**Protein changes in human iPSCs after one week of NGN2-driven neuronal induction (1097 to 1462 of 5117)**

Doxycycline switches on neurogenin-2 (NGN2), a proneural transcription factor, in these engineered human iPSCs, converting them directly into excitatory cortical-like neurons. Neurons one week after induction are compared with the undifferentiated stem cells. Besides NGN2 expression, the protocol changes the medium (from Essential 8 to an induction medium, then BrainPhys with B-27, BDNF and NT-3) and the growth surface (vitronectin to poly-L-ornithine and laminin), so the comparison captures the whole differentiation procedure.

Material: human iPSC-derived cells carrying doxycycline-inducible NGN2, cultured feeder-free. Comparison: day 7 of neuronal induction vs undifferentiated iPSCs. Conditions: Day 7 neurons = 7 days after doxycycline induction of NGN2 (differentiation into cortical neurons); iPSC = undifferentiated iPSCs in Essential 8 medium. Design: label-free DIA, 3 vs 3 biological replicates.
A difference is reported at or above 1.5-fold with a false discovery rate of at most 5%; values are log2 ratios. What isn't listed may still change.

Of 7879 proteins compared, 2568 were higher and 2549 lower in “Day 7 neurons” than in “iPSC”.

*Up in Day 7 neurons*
TBC1 domain family member 24 (TBC1D24): +2.7; Arf-GAP with GTPase, ANK repeat and PH domain-containing protein 3 (AGAP3): +2.7; NADH-cytochrome b5 reductase 1 (CYB5R1): +2.7; Glutamate receptor-interacting protein 1 (GRIP1): +2.7; Sorting nexin-29 (SNX29): +2.7; Lysosomal alpha-glucosidase (GAA): +2.7; Calcium/calmodulin-dependent protein kinase kinase 2 (CAMKK2): +2.7; Mitochondrial carnitine/acylcarnitine carrier protein (SLC25A20): +2.7; 5'-3' exonuclease PLD3 (PLD3): +2.7.
Protein kinase C gamma type (PRKCG): +2.7; Tetraspanin-3 (TSPAN3): +2.7; DNA ligase 4 (LIG4): +2.7; Sphingosine kinase 2 (SPHK2): +2.7; Glycogen synthase kinase-3 beta (GSK3B): +2.7; Homer protein homolog 3 (HOMER3): +2.7; Band 4.1-like protein 1 (EPB41L1): +2.7; Secernin-1 (SCRN1): +2.7; WD repeat-containing protein 37 (WDR37): +2.6.
Histone deacetylase 8 (HDAC8): +2.6; DENN domain-containing protein 2A (DENND2A): +2.6; Cellular retinoic acid-binding protein 2 (CRABP2): +2.6; Ephrin type-B receptor 2 (EPHB2): +2.6; Activin receptor type-2A (ACVR2A): +2.6; Calmegin (CLGN): +2.6; GTP-binding protein Di-Ras1 (DIRAS1): +2.6; Inactive phospholipase C-like protein 2 (PLCL2): +2.6; G protein-coupled receptor kinase 5 (GRK5): +2.6.
Tumor necrosis factor receptor superfamily member 16 (NGFR): +2.6; Transmembrane protein 9B (TMEM9B): +2.6; E3 ubiquitin-protein ligase HECW2 (HECW2): +2.6; Serine incorporator 1 (SERINC1): +2.6; Sodium/potassium-transporting ATPase subunit beta-2 (ATP1B2): +2.6; SANT and BTB domain regulator of class switch recombination (SANBR): +2.6; Zinc finger protein castor homolog 1 (CASZ1): +2.6; E3 ubiquitin-protein ligase MYCBP2 (MYCBP2): +2.6; Heterochromatin protein 1-binding protein 3 (HP1BP3): +2.6.
Contactin-associated protein 1 (CNTNAP1): +2.6; Guanine nucleotide-binding protein G(I)/G(S)/G(O) subunit gamma-4 (GNG4): +2.6; BCAS3 microtubule associated cell migration factor (BCAS3): +2.6; Kelch repeat and BTB domain-containing protein 11 (KBTBD11): +2.6; Elongation factor 1-alpha 2 (EEF1A2): +2.6; Adenosine 5'-monophosphoramidase HINT3 (HINT3): +2.6; Diacylglycerol kinase alpha (DGKA): +2.6; Kelch-like protein 42 (KLHL42): +2.6; Rho guanine nucleotide exchange factor 10-like protein (ARHGEF10L): +2.6.
Profilin-2 (PFN2): +2.6; Adenylate cyclase type 9 (ADCY9): +2.5; Ran-binding protein 6 (RANBP6): +2.5; Glycogen phosphorylase, brain form (PYGB): +2.5; Arylsulfatase A (ARSA): +2.5; Histone deacetylase 5 (HDAC5): +2.5; Sodium/potassium-transporting ATPase subunit beta-1 (ATP1B1): +2.5; Citramalyl-CoA lyase, mitochondrial (CLYBL): +2.5; 1-phosphatidylinositol 4,5-bisphosphate phosphodiesterase beta-4 (PLCB4): +2.5.
Immunity-related GTPase family Q protein (IRGQ): +2.5; Tubulin beta-2B chain (TUBB2B): +2.5; Sorting nexin-4 (SNX4): +2.5; Mitogen-activated protein kinase 8 (MAPK8): +2.5; Protein deacetylase HDAC6 (HDAC6): +2.5; Sialate O-acetylesterase (SIAE): +2.5; Extracellular sulfatase Sulf-2 (SULF2): +2.5; Kinesin-like protein KIF3A (KIF3A): +2.5; Seipin (BSCL2): +2.5.
Caspase-3 (CASP3): +2.5; Zinc finger protein 324B (ZNF324B): +2.5; NAD(P) transhydrogenase, mitochondrial (NNT): +2.5; H(+)/Cl(-) exchange transporter 5 (CLCN5): +2.5; Four and a half LIM domains protein 1 (FHL1): +2.5; Ganglioside-induced differentiation-associated protein 1 (GDAP1): +2.5; Active breakpoint cluster region-related protein (ABR): +2.5; Sodium/potassium-transporting ATPase subunit alpha-3 (ATP1A3): +2.5; Fibronectin type III and SPRY domain-containing protein 1 (FSD1): +2.5.
Adipocyte plasma membrane-associated protein (APMAP): +2.5; Signal peptide, CUB and EGF-like domain-containing protein 3 (SCUBE3): +2.5; N6-Methyl-AMP deaminase (MAPDA): +2.5; Vesicle-associated membrane protein 3 (VAMP3): +2.5; SUN domain-containing protein 2 (SUN2): +2.5; Signal peptidase complex catalytic subunit SEC11C (SEC11C): +2.4; Protein mono-ADP-ribosyltransferase PARP4 (PARP4): +2.4; Transmembrane protein 120B (TMEM120B): +2.4; Plasma membrane calcium-transporting ATPase 4 (ATP2B4): +2.4.
Glutathione S-transferase Mu 2 (GSTM2): +2.4; ADP-ribosylation factor-like protein 6 (ARL6): +2.4; Probable E3 ubiquitin-protein ligase DTX3 (DTX3): +2.4; Ras-related protein Rab-4B (RAB4B): +2.4; SRC kinase signaling inhibitor 1 (SRCIN1): +2.4; Kinesin heavy chain isoform 5A (KIF5A): +2.4; Actin-binding protein WASF1 (WASF1): +2.4; Serine dehydratase-like (SDSL): +2.4; CAP-Gly domain-containing linker protein 2 (CLIP2): +2.4.
Protein FAM171A1 (FAM171A1): +2.4.

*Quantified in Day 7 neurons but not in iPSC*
Neuropilin-1 (NRP1): 3/3 replicates; Tau-tubulin kinase 2 (TTBK2): 3/3 replicates; Guanine nucleotide-binding protein subunit beta-5 (GNB5): 3/3 replicates; Ephrin type-A receptor 3 (EPHA3): 3/3 replicates; Dual specificity protein kinase CLK1 (CLK1): 3/3 replicates; 1-phosphatidylinositol 4,5-bisphosphate phosphodiesterase eta-2 (PLCH2): 3/3 replicates; Tubulin polyglutamylase TTLL7 (TTLL7): 3/3 replicates; PHD finger protein 21B (PHF21B): 3/3 replicates; Clavesin-2 (CLVS2): 3/3 replicates; Neuronal vesicle trafficking-associated protein 2 (NSG2): 3/3 replicates; A disintegrin and metalloproteinase with thrombospondin motifs 5 (ADAMTS5): 3/3 replicates; Ras-related protein Rab-9B (RAB9B): 3/3 replicates; Rho GTPase-activating protein 33 (ARHGAP33): 3/3 replicates; Janus kinase and microtubule-interacting protein 2 (JAKMIP2): 3/3 replicates; Bcl-2-like protein 2 (BCL2L2): 3/3 replicates; GRB2-associated-binding protein 2 (GAB2): 3/3 replicates; Sphingomyelin phosphodiesterase 3 (SMPD3): 3/3 replicates; Plasma membrane calcium-transporting ATPase 2 (ATP2B2): 3/3 replicates; Testican-3 (SPOCK3): 3/3 replicates; Cochlin (COCH): 3/3 replicates; Neuronal acetylcholine receptor subunit alpha-3 (CHRNA3): 3/3 replicates; Protocadherin alpha-10 (PCDHA10): 3/3 replicates; Neuron navigator 3 (NAV3): 3/3 replicates; Kelch-like protein 29 (KLHL29): 3/3 replicates; Regulator of G-protein signaling 6 (RGS6): 3/3 replicates; Potassium voltage-gated channel subfamily B member 2 (KCNB2): 3/3 replicates; Cytochrome P450 2U1 (CYP2U1): 3/3 replicates; OTU domain-containing protein 7A (OTUD7A): 3/3 replicates.
Meteorin-like protein (METRNL): 3/3 replicates; Neurexophilin-4 (NXPH4): 3/3 replicates; Lysine-specific demethylase 6B (KDM6B): 3/3 replicates; Mitogen-activated protein kinase kinase kinase 12 (MAP3K12): 3/3 replicates; tRNA-queuosine alpha-mannosyltransferase (GTDC1): 3/3 replicates; Transient receptor potential cation channel subfamily M member 4 (TRPM4): 3/3 replicates; Synaptotagmin-13 (SYT13): 3/3 replicates; Coiled-coil domain-containing glutamate-rich protein 2 (CCER2): 3/3 replicates; Calpain-10 (CAPN10): 3/3 replicates; START domain-containing protein 10 (STARD10): 3/3 replicates; Voltage-dependent N-type calcium channel subunit alpha-1B (CACNA1B): 3/3 replicates; Adhesion G protein-coupled receptor B1 (ADGRB1): 3/3 replicates; Non-homologous end joining factor IFFO1 (IFFO1): 3/3 replicates; C-Jun-amino-terminal kinase-interacting protein 1 (MAPK8IP1): 3/3 replicates; Neurogenin-2 (NEUROG2): 3/3 replicates; Capping protein, Arp2/3 and myosin-I linker protein 3 (CARMIL3): 3/3 replicates; Sarcoplasmic/endoplasmic reticulum calcium ATPase 1 (ATP2A1): 3/3 replicates; Alpha-L-iduronidase (IDUA): 3/3 replicates; Polyadenylate-binding protein 5 (PABPC5): 3/3 replicates; Gamma-aminobutyric acid type B receptor subunit 2 (GABBR2): 3/3 replicates; Galectin-8 (LGALS8): 3/3 replicates; Reelin (RELN): 3/3 replicates; Choline transporter-like protein 5 (SLC44A5): 3/3 replicates; Serine/threonine-protein phosphatase 6 regulatory ankyrin repeat subunit B (ANKRD44): 3/3 replicates; Cytochrome P450 4V2 (CYP4V2): 3/3 replicates; Spectrin beta chain, non-erythrocytic 4 (SPTBN4): 3/3 replicates; Syntabulin (SYBU): 3/3 replicates; Paraneoplastic antigen-like protein 8C (PNMA8C): 3/3 replicates.
Syntaphilin (SNPH): 3/3 replicates; MAP7 domain-containing protein 2 (MAP7D2): 3/3 replicates; XK-related protein 6 (XKR6): 3/3 replicates; Potassium channel subfamily T member 2 (KCNT2): 3/3 replicates; Choline/ethanolamine kinase (CHKB): 3/3 replicates; PDZ and LIM domain protein 3 (PDLIM3): 3/3 replicates; Tripartite motif-containing protein 67 (TRIM67): 3/3 replicates; Adenylate cyclase type 6 (ADCY6): 3/3 replicates; Tripartite motif-containing protein 66 (TRIM66): 3/3 replicates; Tubby-related protein 4 (TULP4): 3/3 replicates; Voltage-dependent R-type calcium channel subunit alpha-1E (CACNA1E): 3/3 replicates; E3 ubiquitin-protein ligase TTC3 (TTC3): 3/3 replicates; Zinc finger homeobox protein 3 (ZFHX3): 3/3 replicates; Leucine-rich repeat-containing protein 24 (LRRC24): 3/3 replicates; von Willebrand factor A domain-containing protein 5B2 (VWA5B2): 3/3 replicates; Serine/arginine repetitive matrix protein 3 (SRRM3): 3/3 replicates; Kelch domain-containing protein 8B (KLHDC8B): 3/3 replicates; Semaphorin-5A (SEMA5A): 3/3 replicates; Three-prime repair exonuclease 1 (TREX1): 3/3 replicates; cAMP and cAMP-inhibited cGMP 3',5'-cyclic phosphodiesterase 10A (PDE10A): 3/3 replicates; Trafficking kinesin-binding protein 2 (TRAK2): 3/3 replicates; Matrix-remodeling-associated protein 7 (MXRA7): 3/3 replicates; Coiled-coil domain-containing protein 136 (CCDC136): 3/3 replicates; Oligophrenin-1 (OPHN1): 3/3 replicates; Paired box protein Pax-2 (PAX2): 3/3 replicates; Unconventional myosin-VIIa (MYO7A): 3/3 replicates; Serine/threonine-protein phosphatase 2A 55 kDa regulatory subunit B beta isoform (PPP2R2B): 3/3 replicates; WD repeat-containing protein 17 (WDR17): 3/3 replicates.
Peptidyl-prolyl cis-trans isomerase FKBP7 (FKBP7): 3/3 replicates; Adenylate cyclase type 8 (ADCY8): 3/3 replicates; GTP-binding protein Di-Ras2 (DIRAS2): 3/3 replicates; Polyglutamylase complex subunit TTLL1 (TTLL1): 3/3 replicates; Delta and Notch-like epidermal growth factor-related receptor (DNER): 3/3 replicates; C-myc promoter-binding protein (DENND4A): 3/3 replicates; EF-hand calcium-binding domain-containing protein 7 (EFCAB7): 3/3 replicates; Dynein axonemal assembly factor 9 (DNAAF9): 3/3 replicates.

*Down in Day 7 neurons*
PAS domain-containing serine/threonine-protein kinase (PASK): -2.2; 28S rRNA (uridine-N(3))-methyltransferase (SPOUT1): -2.2; DNA mismatch repair protein Msh2 (MSH2): -2.2; Large ribosomal subunit protein eL39 (RPL39/RPL39P5): -2.2; Laminin subunit alpha-1 (LAMA1): -2.2; Protein SAAL1 (SAAL1): -2.2; Inositol 1,4,5-trisphosphate-gated calcium channel ITPR3 (ITPR3): -2.2; 28S rRNA (cytosine(4447)-C(5))-methyltransferase (NOP2): -2.2; FMR1-interacting protein NUFIP2 (NUFIP2): -2.2; Stearoyl-CoA desaturase (SCD): -2.2; BEN domain-containing protein 3 (BEND3): -2.2; Oxysterol-binding protein-related protein 10 (OSBPL10): -2.2; Zinc finger protein 281 (ZNF281): -2.2; Replication factor C subunit 1 (RFC1): -2.2; Bromodomain adjacent to zinc finger domain protein 1A (BAZ1A): -2.2; Protein FAM124A (FAM124A): -2.2; Nucleolar protein 12 (NOL12): -2.2; Dehydrodolichyl diphosphate synthase complex subunit NUS1 (NUS1): -2.1; SRSF protein kinase 1 (SRPK1): -2.1.
Transmembrane protein 131-like (TMEM131L): -2.1; Ribosome biogenesis protein WDR12 (WDR12): -2.1; CD320 antigen (CD320): -2.1; Nitric oxide-associated protein 1 (NOA1): -2.1; Cohesin subunit SA-2 (STAG2): -2.1; RNA-binding protein 38 (RBM38): -2.1; Peptidyl-prolyl cis-trans isomerase FKBP11 (FKBP11): -2.1; Neurobeachin-like protein 2 (NBEAL2): -2.1; Ribosomal oxygenase 2 (RIOX2): -2.1; Serpin H1 (SERPINH1): -2.1; E3 SUMO-protein ligase ZBED1 (ZBED1): -2.1; Transcription termination factor 1 (TTF1): -2.1; 60S ribosome subunit biogenesis protein NIP7 homolog (NIP7): -2.1; PMS1 protein homolog 1 (PMS1): -2.1; Zinc finger MYM-type protein 1 (ZMYM1): -2.1; Gamma-aminobutyric acid receptor subunit beta-3 (GABRB3): -2.1; Rho-related GTP-binding protein RhoG (RHOG): -2.1; Serine/threonine-protein kinase Chk2 (CHEK2): -2.1; Glucosamine 6-phosphate N-acetyltransferase (GNPNAT1): -2.1.
Nucleolar MIF4G domain-containing protein 1 (NOM1): -2.1; PR domain zinc finger protein 14 (PRDM14): -2.1; Pachytene checkpoint protein 2 homolog (TRIP13): -2.1; Microsomal glutathione S-transferase 1 (MGST1): -2.1; EF-hand domain-containing protein D1 (EFHD1): -2.1; Endothelin-converting enzyme 1 (ECE1): -2.1; Nucleoplasmin-3 (NPM3): -2.1; LIM domain-containing protein 1 (LIMD1): -2.1; Deubiquitinase DESI2 (DESI2): -2.1; Telomeric repeat-binding factor 1 (TERF1): -2.1; Testis-expressed protein 30 (TEX30): -2.1; Proteasome assembly chaperone 2 (PSMG2): -2.1; Peroxisomal leader peptide-processing protease (TYSND1): -2.1; tRNA-splicing endonuclease subunit Sen54 (TSEN54): -2.1; Prolyl 4-hydroxylase subunit alpha-1 (P4HA1): -2.1; Na(+)/H(+) exchange regulatory cofactor NHE-RF2 (NHERF2): -2.1; PDZ and LIM domain protein 5 (PDLIM5): -2.1; Probable ATP-dependent RNA helicase DDX10 (DDX10): -2.1; Protocadherin-1 (PCDH1): -2.1.
Protein kintoun (DNAAF2): -2.0; Partitioning defective 3 homolog (PARD3): -2.0; ESF1 homolog (ESF1): -2.0; Serum response factor-binding protein 1 (SRFBP1): -2.0; Nucleolar protein 16 (NOP16): -2.0; AP-1 complex subunit gamma-like 2 (AP1G2): -2.0; Tetratricopeptide repeat protein 4 (TTC4): -2.0; Matrix metalloproteinase-24 (MMP24): -2.0; BAG family molecular chaperone regulator 2 (BAG2): -2.0; SPARC (SPARC): -2.0; Band 4.1-like protein 2 (EPB41L2): -2.0; Inactive tyrosine-protein kinase 7 (PTK7): -2.0; Probable ATP-dependent RNA helicase DDX47 (DDX47): -2.0; Gasdermin-D (GSDMD): -2.0; Centrosomal protein of 78 kDa (CEP78): -2.0; Ketimine reductase mu-crystallin (CRYM): -2.0; Nucleus accumbens-associated protein 1 (NACC1): -2.0; HAUS augmin-like complex subunit 1 (HAUS1): -2.0; Probable E3 ubiquitin-protein ligase DTX2 (DTX2): -2.0.
Folylpolyglutamate synthase, mitochondrial (FPGS): -2.0; Mitochondrial amidoxime-reducing component 1 (MTARC1): -2.0; Proteasome assembly chaperone 1 (PSMG1): -2.0; Snurportin-1 (SNUPN): -2.0; 18S rRNA aminocarboxypropyltransferase (TSR3): -2.0; Zinc finger CCHC domain-containing protein 8 (ZCCHC8): -2.0; Glia-derived nexin (SERPINE2): -2.0; Myb-binding protein 1A (MYBBP1A): -2.0; V-type proton ATPase 116 kDa subunit a 2 (ATP6V0A2): -2.0; Ribonuclease H2 subunit A (RNASEH2A): -2.0; Uncharacterized protein C11orf98 (C11orf98): -2.0; Glypican-4 (GPC4): -2.0; Helicase-like transcription factor (HLTF): -2.0; U3 small nucleolar RNA-associated protein 14 homolog A (UTP14A): -1.9; Protocadherin Fat 1 (FAT1): -1.9.

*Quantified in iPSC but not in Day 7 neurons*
Centromere-associated protein E (CENPE): 3/3 replicates; Beta-galactosidase-1-like protein 3 (GLB1L3): 3/3 replicates; Neuroepithelial cell-transforming gene 1 protein (NET1): 3/3 replicates; F-box/WD repeat-containing protein 4 (FBXW4): 3/3 replicates; N-acetyltransferase ESCO2 (ESCO2): 3/3 replicates; Transcription factor E2-alpha (TCF3): 3/3 replicates; Leucine-rich repeat-containing protein 1 (LRRC1): 3/3 replicates; E3 ubiquitin-protein ligase FANCL (FANCL): 3/3 replicates; Uncharacterized protein C6orf132 (C6orf132): 3/3 replicates; Cyclin-A2 (CCNA2): 3/3 replicates; PI-PLC X domain-containing protein 1 (PLCXD1): 3/3 replicates; Protein MCM10 homolog (MCM10): 3/3 replicates; Transcriptional-regulating factor 1 (TRERF1): 3/3 replicates.
Protein FAM83G (FAM83G): 3/3 replicates; Centrosomal protein of 55 kDa (CEP55): 3/3 replicates; Cyclin-dependent kinase 18 (CDK18): 3/3 replicates; Growth hormone-regulated TBC protein 1 (GRTP1): 3/3 replicates; Putative RNA polymerase II subunit B1 CTD phosphatase RPAP2 (RPAP2): 3/3 replicates; Serine/threonine-protein phosphatase 6 regulatory ankyrin repeat subunit C (ANKRD52): 3/3 replicates; Retinoblastoma-like protein 1 (RBL1): 3/3 replicates; RE1-silencing transcription factor (REST): 3/3 replicates; Synaptojanin-2 (SYNJ2): 3/3 replicates; Protein Wnt-5a (WNT5A): 3/3 replicates; Syntaxin-10 (STX10): 3/3 replicates; LIM domain-containing protein ajuba (AJUBA): 3/3 replicates; Gap junction gamma-1 protein (GJC1): 3/3 replicates.
Serine/threonine/tyrosine-interacting protein (STYX): 3/3 replicates; Leucine-rich repeat protein 1 (LRR1): 3/3 replicates; Epoxide hydrolase 3 (EPHX3): 3/3 replicates; Tripartite motif-containing protein 44 (TRIM44): 3/3 replicates; Adhesion G protein-coupled receptor A3 (ADGRA3): 3/3 replicates; Mdm2-binding protein (MTBP): 3/3 replicates; Proteasome subunit beta type-8 (PSMB8): 3/3 replicates; Protein NYNRIN (NYNRIN): 3/3 replicates; Homeobox protein SIX5 (SIX5): 3/3 replicates; E3 ubiquitin-protein ligase rififylin (RFFL): 3/3 replicates; Atrial natriuretic peptide receptor 1 (NPR1): 3/3 replicates; Protein Hook homolog 1 (HOOK1): 3/3 replicates; Glutamate receptor ionotropic, delta-2 (GRID2): 3/3 replicates.
Rho GTPase-activating protein 11A (ARHGAP11A): 3/3 replicates; DNA polymerase epsilon subunit 2 (POLE2): 3/3 replicates; tRNA N(3)-cytidine methyltransferase METTL8, mitochondrial (METTL8): 3/3 replicates; Cobalamin trafficking protein CblD (MMADHC): 3/3 replicates; Dual specificity protein phosphatase 6 (DUSP6): 3/3 replicates; Zinc finger protein 507 (ZNF507): 3/3 replicates; Shugoshin 1 (SGO1): 3/3 replicates; DNA dC->dU-editing enzyme APOBEC-3C (APOBEC3C): 3/3 replicates; Multiple epidermal growth factor-like domains protein 10 (MEGF10): 3/3 replicates; Rho GTPase-activating protein 29 (ARHGAP29): 3/3 replicates; Rho-related GTP-binding protein RhoF (RHOF): 3/3 replicates; Zinc finger protein AEBP2 (AEBP2): 3/3 replicates; Beta-1,3-galactosyltransferase 5 (B3GALT5): 3/3 replicates.
mRNA decay activator protein ZFP36L2 (ZFP36L2): 3/3 replicates; BBSome complex member BBS4 (BBS4): 3/3 replicates; Peroxisome assembly protein 12 (PEX12): 3/3 replicates; Fibronectin (FN1): 3/3 replicates; Kinesin-like protein KIF20B (KIF20B): 3/3 replicates; Homologous-pairing protein 2 homolog (PSMC3IP): 3/3 replicates; Developmental pluripotency-associated protein 2 (DPPA2): 3/3 replicates; Cationic amino acid transporter 2 (SLC7A2): 3/3 replicates; LIM domain-binding protein 2 (LDB2): 3/3 replicates; Suppressyn (ERVH48-1): 3/3 replicates; Nidogen-1 (NID1): 3/3 replicates; SS18-like protein 2 (SS18L2): 3/3 replicates; Sulfhydryl oxidase 1 (QSOX1): 3/3 replicates.
Hyaluronan synthase 3 (HAS3): 3/3 replicates; Integrin beta-4 (ITGB4): 3/3 replicates; Collagen alpha-2(V) chain (COL5A2): 3/3 replicates; Transcription factor SOX-13 (SOX13): 3/3 replicates; Short-chain dehydrogenase/reductase 3 (DHRS3): 3/3 replicates; Histone-lysine N-methyltransferase SUV39H1 (SUV39H1): 3/3 replicates; Sterol regulatory element-binding protein 1 (SREBF1): 3/3 replicates; Formylglycine-generating enzyme (SUMF1): 3/3 replicates; EGF-containing fibulin-like extracellular matrix protein 1 (EFEMP1): 3/3 replicates; Actin filament-associated protein 1-like 1 (AFAP1L1): 3/3 replicates; Innate immunity activator protein (INAVA): 3/3 replicates; Fanconi anemia group G protein (FANCG): 3/3 replicates; Caspase recruitment domain-containing protein 11 (CARD11): 3/3 replicates.
Protein salvador homolog 1 (SAV1): 3/3 replicates; Beta-1,4-galactosyltransferase 1 (B4GALT1): 3/3 replicates; Ubiquitin carboxyl-terminal hydrolase 1 (USP1): 3/3 replicates; HLA class I histocompatibility antigen, C alpha chain (HLA-C): 3/3 replicates; Solute carrier family 12 member 4 (SLC12A4): 3/3 replicates; Unconventional myosin-X (MYO10): 3/3 replicates; Breast cancer type 2 susceptibility protein (BRCA2): 3/3 replicates; Suppressor of cytokine signaling 2 (SOCS2): 3/3 replicates; Protein FAM83H (FAM83H): 3/3 replicates; Desmocollin-2 (DSC2): 3/3 replicates; Zinc finger protein 724 (ZNF724): 3/3 replicates; Xaa-Arg dipeptidase (PM20D2): 3/3 replicates; Serine/threonine-protein kinase 33 (STK33): 3/3 replicates.
KN motif and ankyrin repeat domain-containing protein 2 (KANK2): 3/3 replicates.